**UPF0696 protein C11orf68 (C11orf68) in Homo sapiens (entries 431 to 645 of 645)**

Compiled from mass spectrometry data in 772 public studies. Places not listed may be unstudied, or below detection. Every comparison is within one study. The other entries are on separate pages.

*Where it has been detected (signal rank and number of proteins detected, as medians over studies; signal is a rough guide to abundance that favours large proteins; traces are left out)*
right atrium	no. 3300 of 5200 (2 studies, 3100 to 3500)
NB4 cells	no. 3500 of 6000 (1 study)
glioma stem cells	no. 4200 of 8500 (2 studies, 2400 to 6100)
peripheral blood leukemia cells	no. 3400 of 5700 (2 studies)
patient-derived tumoroids	no. 3700 of 6600 (1 study)
GSC456 glioblastoma stem cells	no. 3800 of 7000 (1 study)
vertebra	no. 3500 of 5700 (1 study)
HMy2.C1R cells	no. 4000 of 7700 (1 study)
head and neck squamous cell carcinoma tumor	no. 4400 of 9200 (1 study)
differentiated neural progenitor cells	no. 3500 of 5900 (1 study)
NT2-D1 cells	no. 3200 of 4800 (1 study)
TT cells	no. 4100 of 8100 (1 study)
MOLM-13 cells	no. 4000 of 7600 (2 studies, 3900 to 4200)
SK-N-BE(2) cells	no. 3600 of 6000 (1 study)
skin organoid epidermis	no. 3900 of 7100 (1 study)
SH-SY5Y cells	no. 4100 of 7500 (11 studies, middle half 3500 to 4600)
SEM cells	no. 4300 of 8100 (1 study)
Kasumi-1 cells	no. 3700 of 5900 (1 study)
KM12 cells	no. 3900 of 6700 (1 study)
Ishikawa cells	no. 4000 of 6800 (1 study)
midbrain organoids	no. 3800 of 6300 (1 study)
BT-20 cells	no. 3800 of 6000 (2 studies, 2400 to 5000)
valve interstitial cells	no. 4200 of 7600 (1 study)
lung tumor	no. 3900 of 6600 (3 studies, 3100 to 4500)
AGS cells	no. 3500 of 5300 (3 studies, 3400 to 3600)
OVCAR-8 cells	no. 3900 of 6300 (2 studies, 3400 to 4400)
iPSC-derived retinal pigment epithelium	no. 4200 of 7600 (1 study)
GP2d cells	no. 4000 of 6700 (1 study)
fibroblasts (Homo sapiens with Murine respirovirus)	no. 4200 of 7300 (1 study)
OCI-AML5 cells	no. 3800 of 5900 (1 study)
cardiac organoids	no. 3600 of 5200 (2 studies, 2700 to 4500)
gastric cancer cell lines	no. 4300 of 7500 (1 study)
CD4+ CAR-T cells	no. 3600 of 5100 (1 study)
UT-7 cells	no. 3800 of 5900 (1 study)
A549-ACE2 cells (Homo sapiens with Severe acute respiratory syndrome coronavirus 2)	no. 3800 of 5700 (2 studies, 3400 to 4300)
SD-1 cells	no. 3800 of 5700 (1 study)
monocyte-derived macrophages	no. 3900 of 5800 (3 studies, 3800 to 4000)
pancreatic neuroendocrine neoplasm	no. 4200 of 7000 (1 study)
LNCaP AI cells	no. 4200 of 6700 (1 study)
KCNR cells	no. 4800 of 8700 (1 study)
RS4;11 cells	no. 3900 of 5800 (1 study)
HFFF2 cells (Homo sapiens with Human betaherpesvirus 5)	no. 4300 of 6800 (1 study)
enteroids	no. 4100 of 6300 (1 study)
A549-ACE2 cells	no. 3900 of 5700 (3 studies, 3500 to 4300)
embryonic stem cells	no. 5000 of 9000 (3 studies, 2100 to 6000)
T-REx-293 cells	no. 4900 of 8900 (1 study)
HEL92.1.7 cells	no. 4000 of 5800 (1 study)
Mono-Mac-6 cells	no. 4100 of 6000 (1 study)
NCI-H1568 cells	no. 4500 of 7200 (1 study)
Huh7 cells	no. 4800 of 8200 (5 studies, 1900 to 6200)
PL-21 cells	no. 4000 of 5700 (1 study)
Ramos cells	no. 4400 of 6700 (2 studies, 4200 to 4500)
T-ALL cells	no. 4700 of 7500 (1 study)
CD34+ hematopoietic stem/progenitor cells	no. 4500 of 7000 (1 study)
mesangial cells	no. 4500 of 6800 (1 study)
retinal pigment epithelium	no. 4600 of 7100 (1 study)
synovial membrane	no. 4700 of 7000 (1 study)
A549-hACE2 cells	no. 4600 of 6700 (1 study)
A549-hACE2 cells (Homo sapiens with Severe acute respiratory syndrome coronavirus 2)	no. 4600 of 6700 (1 study)
U937 cells	no. 4700 of 6800 (2 studies, 4500 to 4900)
MEL202 R625G-DEG cells	no. 5000 of 7900 (1 study)
COR-L24 cells	no. 5400 of 8500 (1 study)
NALM-6 cells	no. 5300 of 8100 (1 study)
SU.86.86 cells	no. 5200 of 7900 (1 study)
OCI-Ly1 cells	no. 5300 of 7900 (1 study)
RC-K8 cells	no. 5300 of 7800 (1 study)
KYSE-270 cells	no. 5600 of 8300 (1 study)
iPSC-derived macrophages	no. 6100 of 9100 (1 study)

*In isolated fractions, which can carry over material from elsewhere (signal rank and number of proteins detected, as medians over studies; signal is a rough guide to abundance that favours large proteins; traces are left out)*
MCF7 cells, extracellular vesicles	no. 280 of 2600 (1 study)
IMR-90 cells, soluble fraction	no. 660 of 7100 (1 study)
fibroblasts, cytosol	no. 870 of 6100 (1 study)
fibroblasts, cytosol (Homo sapiens with Murine respirovirus)	no. 1000 of 5900 (1 study)
foreskin fibroblasts, cytoplasm	no. 1100 of 5900 (1 study)
LS1034 cells, culture medium	no. 1300 of 5700 (1 study)
engineered vascular tissue, ECM-enriched extract (guanidine)	no. 1500 of 7800 (1 study)
engineered vascular tissue, soluble extract	no. 2000 of 8100 (1 study)

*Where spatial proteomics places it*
cytosol	HEK293 cells, SGBS preadipocytes, iPSC-CMs, A549 cells

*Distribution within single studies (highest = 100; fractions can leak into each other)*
pleura cancer cell lines 100, thyroid cancer cells 94, kidney cancer cell lines 78, prostate cancer cell lines 61, down to biliary tract cancer cell lines 33
MDA-MB-231 cells 100, HCC1937 cells 77, BT-549 cells 76, HCC1599 cells 67, down to SUM185PE cells 51
liver sinusoidal endothelial cells 100, hepatic stellate cells 79, Kupffer cells 5
foreskin fibroblasts 100, embryoid bodies 29, induced pluripotent stem cells 22
foreskin fibroblasts 100, embryoid bodies 39, embryonic stem cells 34
KG-1a cells 100, ME-1 cells 72, SKM-1 cells 64, KG-1 cells 61, down to ML-2 cells 17
RPMI-7951 cells 100, A375 cells 95, SK-MEL-3 cells 77, SK-MEL-1 cells 61, down to SH-4 cells 44
TT cells 100, COR-L24 cells 64, SU.86.86 cells 43, KYSE-270 cells 37
SK-N-AS cells 100, CAL-33 cells 61, Jurkat cells 44, HEK293T cells 39
RPE1 cells 100, U2OS cells 54, HCT116 cells 41, HEK293T cells 21
HLE cells 100, HLF cells 72, SNU-387 cells 49, PH5CH hepatocytes 27, down to Huh7 cells 5
BLM cells 100, SK-MEL-147 cells 63, NCI-H1975 cells 60, A431 cells 57, down to Jurkat cells 31
Panc 10.05 cells 100, PANC-1 cells 36, SW1990 cells 33, MIA PaCa-2 cells 18, down to HPAC cells 14
RKO cells 100, U2OS cells 92, GAMG cells 68, LNCaP cells 41, down to A549 cells 5
HLE cells 100, HLF cells 71, SNU-387 cells 48, PH5CH-LTm cells 40, down to Huh7 cells 5
NCI-H1975 cells culture medium 100, NCI-H23 cells culture medium 70, NCI-H1437 cells culture medium 49
GIN28 cells 100, astrocytes 75
GIN28 cells membranes 100, astrocytes membranes 43, GIN8 cells membranes 39, GIN31 cells membranes 38
ES-2 cells 100, JHOC-5 cells 52, SK-OV-3 cells 47, OVSAHO cells 41, down to A2780 cells 22
fractions of neural stem cells: cytosol 100, whole 90, nucleus 35
MDA-MB-231 cells 100, BT-549 cells 46, MCF10A cells 2
fractions of MDA-MB-231 cells: blebbisomes 100, motile vesicles 66, small extracellular vesicles 49, large extracellular vesicles 47

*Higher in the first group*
riboflavin-deficient vs 1 µM riboflavin medium, 144 h [human A375 melanoma cells]: 1.5x (n=5)
CR-1-31-B (10 nM, 36 h) vs DMSO [BRAF-inhibitor-resistant human A375R melanoma cells selected with PLX4032]: 1.9x (n=4)
actinomycin D + nutlin-3a vs untreated [human A549 lung carcinoma cells (lysate)]: 1.8x (n=3)
RTCB knockout vs non-targeting control, both pre-treated with interferon alpha [human A549 lung adenocarcinoma cells pre-treated with interferon alpha]: 2x (n=4)
doxycycline-induced EWSR1-FLI1 knockdown vs untreated [human A673 Ewing sarcoma cells with doxycycline-inducible EWSR1-FLI1 shRNA]: 1.5x (n=3)
BT-549 triple-negative breast cancer cells vs non-tumorigenic MCF-10A cells [human BT-549 breast cancer cells vs human MCF-10A breast epithelial cells]: 11x (n=9)
SARS-CoV-2 infection (24 h) vs mock [human Calu-3 cells]: 1.7x (n=3)
day 43 vs day 0 of differentiation [human cerebral organoids derived from stem cells]: 1.3x (n=4)
day 70 vs day 0 of differentiation [human cerebral organoids derived from stem cells]: 1.5x (n=4)
day 120 vs day 0 of differentiation [human cerebral organoids derived from stem cells]: 1.5x (n=4)
cortical organoids (IDMA medium) vs undifferentiated iPSCs [10-week cortical organoids differentiated from human induced pluripotent stem cells vs human induced pluripotent stem cells (UCLiOO017-A-1 line)]: 3.7x (n=3)
cortical organoids (BrainPhys medium) vs undifferentiated iPSCs [10-week cortical organoids differentiated from human induced pluripotent stem cells vs human induced pluripotent stem cells (UCLiOO017-A-1 line)]: 3x (n=3)
Torin vs DMSO [cultured human cells (FamC set)]: 1.4x (n=4)
STM METTL3 inhibitor vs DMSO [secreted proteins in conditioned medium of cultured human cells]: 1.6x (n=4)
auxin-induced UPF1 depletion (24 h) vs DMSO [human HCT116 cells with auxin-inducible degron-tagged UPF1]: 1.8x (n=4)
cysteine-free medium vs complete medium (24 h) [human HEK293T cells]: 1.6x (n=4)
PHD2 and GSTP1 double knockout vs control [human HT29 colorectal cancer cells]: 1.8x (n=3)
day 7 vs day 0 of differentiation [human imBMEP-A immortalized bone marrow erythroid progenitor cells]: 2.9x (n=8)
day 4 vs day 0 of neuronal differentiation [H9 human embryonic stem cells differentiating into induced neurons by NGN2 induction]: 1.5x (n=2)
day 6 vs day 0 of neuronal differentiation [H9 human embryonic stem cells differentiating into induced neurons by NGN2 induction]: 1.6x (n=2)
day 8 vs day 0 of neuronal differentiation [H9 human embryonic stem cells differentiating into induced neurons by NGN2 induction]: 1.6x (n=2)
day 10 vs day 0 of neuronal differentiation [H9 human embryonic stem cells differentiating into induced neurons by NGN2 induction]: 1.7x (n=2)
day 12 vs day 0 of neuronal differentiation [H9 human embryonic stem cells differentiating into induced neurons by NGN2 induction]: 1.8x (n=2)
day 7 of neuronal induction vs undifferentiated iPSCs [human iPSC-derived cells carrying doxycycline-inducible NGN2, cultured feeder-free]: 2.1x (n=3)
day 14 of neuronal induction vs undifferentiated iPSCs [human iPSC-derived cells carrying doxycycline-inducible NGN2, cultured feeder-free]: 2x (n=3)
iPSC-derived endothelial cells (day 21) vs undifferentiated iPSCs [human iPSC-derived endothelial cells vs human induced pluripotent stem cells]: 2.2x (n=3)
day 17 of differentiation vs day 0 [human induced pluripotent stem cells differentiated into keratinocytes in culture]: 1.6x (n=5)
day 10 of neuronal differentiation vs undifferentiated iPSCs [human KOLF2.1J iPSCs differentiated into neurons in culture]: 2.6x (n=5)
day 14 of neuronal differentiation vs undifferentiated iPSCs [human KOLF2.1J iPSCs differentiated into neurons in culture]: 3.1x (n=5)
day 21 of neuronal differentiation vs undifferentiated iPSCs [human KOLF2.1J iPSCs differentiated into neurons in culture]: 3x (n=5)
day 28 of neuronal differentiation vs undifferentiated iPSCs [human KOLF2.1J iPSCs differentiated into neurons in culture]: 2.8x (n=5)
day 3 vs day 0 of doxycycline-induced NGN3 differentiation [human NGN3-inducible iPSC-derived neurons (NGN3m line) differentiated in culture]: quantified only in Day 3 (n=3)
chronic BRAF-inhibitor resistant vs parental, both DMSO-treated [human K029A melanoma cells]: 3x (n=3)
day 34 vs day 22 of differentiation [kidney organoids differentiated from human induced pluripotent stem cells]: 1.5x (n=3)
hepatocellular carcinoma tumor vs adjacent non-tumor tissue [liver tissue from patients with hepatocellular carcinoma]: 1.8x (n=124)
day 15 of differentiation vs day 0, wild type [human LUHMES cells differentiated towards neurons in culture]: 3.6x (n=3)
TGF-β1 (10 days) vs untreated [human MCF10A cells]: 1.4x (n=2)
TR-57 (150 nM, 48 h) vs DMSO vehicle [human MDA-MB-231 triple-negative breast cancer cells]: 1.6x (n=11)
MDA-MB-231 triple-negative breast cancer cells vs non-tumorigenic MCF-10A cells [human MDA-MB-231 breast cancer cells vs human MCF-10A breast epithelial cells]: 24x (n=9)
radioresistant vs parental (radiosensitive) [human MDA-MB-231 triple-negative breast cancer cells]: 2x (n=3)
formalin-fixed paraffin-embedded vs fresh frozen preservation [WHO grade I meningioma tumour tissue from patients]: 2.1x (n=8)
doxycycline-induced EWSR1-FLI1 knockdown vs untreated [human MHH-ES-1 Ewing sarcoma cells with doxycycline-inducible EWSR1-FLI1 shRNA]: 1.6x (n=3)
100 nM crenolanib vs DMSO control [human MOLM-14 acute myeloid leukemia cells]: 1.3x (n=3)
crenolanib plus HPI-1 combination vs DMSO control [human MOLM-14 acute myeloid leukemia cells]: 1.4x (n=3)
ALKAL2 with lorlatinib vs ALKAL2 alone, 24 h [human NB1 neuroblastoma cells]: 1.4x (n=2)
ONECUT2 induction with doxycycline vs uninduced [human NCI-H510 small cell lung cancer cells with doxycycline-inducible ONECUT2]: 3.1x (n=4)
DOT1L inhibitor plus EZH2 inhibitor vs DMSO [human OCI-Ly18 diffuse large B cell lymphoma cells]: 1.5x (n=4)
doxycycline-induced CDS2 knockout vs DMSO vehicle [human OMM2.5 uveal melanoma cells expressing Cas9 with a doxycycline-inducible CDS2 sgRNA]: 1.3x (n=3)
5 uM brequinar (24 h) vs DMSO [human PaTu-8988T pancreatic cancer cells]: 1.5x (n=3)
PC3 prostate cancer cells vs benign RWPE-1 cells, both in MEM [human PC3 prostate cancer cells vs human RWPE-1 benign prostate epithelial cells]: 3.7x (n=3)
STAU1 knockdown vs control [human RD embryonal rhabdomyosarcoma cells]: 2x (n=3)
doxycycline-induced EWSR1-FLI1 knockdown vs untreated [human RD-ES Ewing sarcoma cells with doxycycline-inducible EWSR1-FLI1 shRNA]: 1.5x (n=3)
day 8 vs day 0 of neuronal induction, 2D culture [human ReNcell neural stem cells differentiated into neurons]: 1.5x (n=2)
day 18 vs day 0 of neuronal induction, 2D culture [human ReNcell neural stem cells differentiated into neurons]: 1.5x (n=2)
doxycycline-induced EWSR1-FLI1 knockdown vs untreated [human RH-1 Ewing sarcoma cells with doxycycline-inducible EWSR1-FLI1 shRNA]: 1.5x (n=3)
10 µM TBBPA vs DMSO (8 days) [in vitro differentiated human SGBS adipocytes]: 1.6x (n=4)
differentiated vs undifferentiated, wild type [human SH-SY5Y neuroblastoma cells]: 1.7x (n=3)
SW620 vs SW480 cells [human SW620 colorectal adenocarcinoma cells vs human SW480 colorectal adenocarcinoma cells]: 1.6x (n=3)
early-onset Alzheimer's disease vs age-matched cognitively unimpaired younger controls [post-mortem middle temporal lobe grey matter from human donors]: 1.6x (n=11)
PMA-differentiated M0 macrophages vs undifferentiated THP-1 monocytes [PMA-differentiated human THP-1 macrophages vs human THP-1 cells]: 1.9x (n=3)
miR-141 overexpression vs scrambled control [human WPMY-1 prostate stromal cells]: quantified only in miR-141 overexpression (n=3)

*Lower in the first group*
PeS-9 (4 µM, 4 h) vs DMSO vehicle [human 22Rv1 prostate cancer cells]: 1.6x (n=3)
EBV infection (2 days) vs uninfected [primary B cells isolated from human peripheral blood and cultured]: 1.7x (n=3)
EBV infection (4 days) vs uninfected [primary B cells isolated from human peripheral blood and cultured]: 1.9x (n=3)
EBV infection (7 days) vs uninfected [primary B cells isolated from human peripheral blood and cultured]: 1.8x (n=3)
EBV infection (14 days) vs uninfected [primary B cells isolated from human peripheral blood and cultured]: 1.6x (n=3)
EBV infection (28 days) vs uninfected [primary B cells isolated from human peripheral blood and cultured]: 1.4x (n=3)
adipogenic differentiation (14 days) vs undifferentiated [human bone marrow-derived mesenchymal stromal cells expanded in culture]: 4.4x (n=5)
conversion into adipocyte-like cells vs non-converted fibroblasts [normal human dermal fibroblasts cultured in vitro]: 1.6x (n=6)
5 µM FRB56 vs untreated [patient-derived GNS166 glioma stem cells cultured as adherent neural stem cell cultures]: 1.5x (n=4)
BRG1 knockout after 8 months vs early time point [human HCT116 colorectal cancer cells]: 1.3x (n=2)
HCMV infection (72 h) vs mock, in wild-type cells [human HFF-1 foreskin fibroblasts]: 1.9x (n=4)
RSL3 vs vehicle (DMSO) [human HT-1080 fibrosarcoma cells]: 1.3x (n=3)
iPSC 201B7 vs parental dermal fibroblasts [human induced pluripotent stem cells 201B7 vs human dermal fibroblasts HDF1388 in culture]: 3.8x (n=3)
lesional vs non-lesional skin of psoriasis patients [laser-microdissected inner epidermis (excluding stratum corneum) of human skin biopsies]: 2x (n=8)
day 5 vs day 3 of doxycycline-induced NGN3 differentiation [human NGN3-inducible iPSC-derived neurons (NGN3m line) differentiated in culture]: quantified only in Day 3 (n=3)
day 4 of differentiation vs day 0 iPSCs [human Ff-I01 iPSCs differentiated into hepatocyte-like cells in 2D culture]: 1.6x (n=2)
day 7 of differentiation vs day 0 iPSCs [human Ff-I01 iPSCs differentiated into hepatocyte-like cells in 2D culture]: 1.9x (n=3)
day 9 of differentiation vs day 0 iPSCs [human Ff-I01 iPSCs differentiated into hepatocyte-like cells in 2D culture]: 1.8x (n=3)
day 11 of differentiation vs day 0 iPSCs [human Ff-I01 iPSCs differentiated into hepatocyte-like cells in 2D culture]: 2.2x (n=3); this study has 3 more such comparisons
erdafitinib-resistant vs parental [human JMSU1 bladder cancer cells]: 1.6x (n=3)
differentiation day 2 (48 h) vs proliferating myoblasts (day -1) [immortalized human KM155C25 skeletal muscle satellite cells]: 1.3x (n=3)
differentiation day 3 (72 h) vs proliferating myoblasts (day -1) [immortalized human KM155C25 skeletal muscle satellite cells]: 1.4x (n=3)
differentiation day 4 (96 h) vs proliferating myoblasts (day -1) [immortalized human KM155C25 skeletal muscle satellite cells]: 1.4x (n=3)
IGF1 supplementation vs none, day 3 of differentiation [primary human myotubes differentiated in culture from skeletal muscle myoblasts in serum-free medium]: 1.5x (n=4)
day 10 vs day 1 of differentiation, without IGF1 [primary human myotubes differentiated in culture from skeletal muscle myoblasts in serum-free medium]: 1.6x (n=4)
500 nM brequinar (7 days) vs DMSO [human PaTu-8902 pancreatic cancer cells]: 1.4x (n=3)
signet ring carcinoma cells vs non-cancerous epithelial cells [laser-microdissected cells from formalin-fixed prostate tissue of a patient with signet ring cell carcinoma]: 1.8x (n=3)
MVA infection with cytosine arabinoside (12 h) vs mock-infected (12 h) [PMA-differentiated human THP-1 macrophages]: 1.3x (n=2)

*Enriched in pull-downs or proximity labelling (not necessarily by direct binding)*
One-STrEP-LGP2 pull-down vs One-STrEP-Cherry pull-down [Strep-tag pull-downs from human HEK293 cells]: quantified only in LGP2 bait (n=3)
TLR7 probe vs IgG control [streptavidin pull-downs of cell-surface proximity-labelled human MEL562 melanoma cells]: 11x (n=3)
673A-MA probe pull-down vs DMSO no-probe control [streptavidin pull-downs from human cells with doxycycline-induced NRAS Q61R expression after 14 days of senescence induction]: 7x (n=4)
G3BP1-APEX vs NES-APEX pull-down, both with DMSO and arsenate stress [streptavidin pull-downs of APEX-biotinylated proteins from tetracycline-induced human U2OS cells under sodium arsenate stress]: quantified only in G3BP1-APEX DMSO (n=3)

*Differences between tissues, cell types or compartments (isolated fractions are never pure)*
heparin cation exchange peak vs protein extract [guanidine-HCl extracts of thoracic aortic aneurysm tissue from patients]: 4.3x higher (n=4)
nucleus vs cytosol, resting cells [Homo sapiens CD4+ T cells]: 6.2x lower (n=3)
membrane/organelle fraction vs cytosol, resting cells [Homo sapiens CD4+ T cells]: 3.8x lower (n=3)
isolated cerebral vessels vs bulk cortical tissue [cortical brain tissue of healthy adult humans]: 7.6x lower (n=4)
cultured fibroblasts vs cultured keratinocytes [Homo sapiens]: 2.7x higher (n=5)
fibroblasts vs iPSCs [Homo sapiens]: 4.3x higher (n=3)
foreskin fibroblasts vs H9 embryonic stem cells [Homo sapiens]: 1.7x higher (n=3)
foreskin fibroblasts vs HS980 embryonic stem cells [Homo sapiens]: 2.9x higher (n=3)
HCT116 vs HCT15 cells, both with BSA vehicle [Homo sapiens]: 2.7x higher (n=6)
hepatic stellate cells vs hepatocytes [Homo sapiens]: quantified only in Stellate cells (n=3)
HLE cells vs PH5CH hepatocytes [Homo sapiens]: 3.5x higher (n=3)
HUVECs vs iPSCs [Homo sapiens]: 2.2x higher (n=3)
nucleus vs whole cell input [human neural stem cells]: 2.3x lower (n=4)
nucleus vs cytosol [human neural stem cells]: 2.8x lower (n=4)
islets vs exocrine tissue, non-pregnant [Homo sapiens]: 1.6x lower (n=6)
stroma vs tumor epithelium [Homo sapiens]: 2.2x higher (n=15)
PC3 vs 22RV1 cells, both vehicle controls in full medium [Homo sapiens]: 2.5x higher (n=2)

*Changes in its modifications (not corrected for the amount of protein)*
S276 phosphorylation (Q9H3H3): USP7 inhibitor (2 h) vs untreated [human retinal pigment epithelial cells]: 1.4x higher (n=3)
S276 phosphorylation (Q9H3H3): USP7 inhibitor (4 h) vs untreated [human retinal pigment epithelial cells]: 1.5x higher (n=2)
S276 phosphorylation (Q9H3H3): okadaic acid vs untreated [human retinal pigment epithelial cells]: 1.9x higher (n=3)
S53 phosphorylation (Q9H3H3): cisplatin for 24 h vs untreated, V5-CT45 cells [human OVCAR5 ovarian cancer cells]: quantified only in CT45 cisplatin 24h (n=4)
S53 phosphorylation (Q9H3H3): kinase-dead DYRK1A(K188R)-SFB vs wild-type DYRK1A-SFB overexpression [human RPE-1 retinal pigment epithelial cells]: 3.2x higher (n=4)
S53 phosphorylation (Q9H3H3): additional 10% serum (10 min) vs untreated [human SU-DHL-4 cells]: 17x higher (n=4)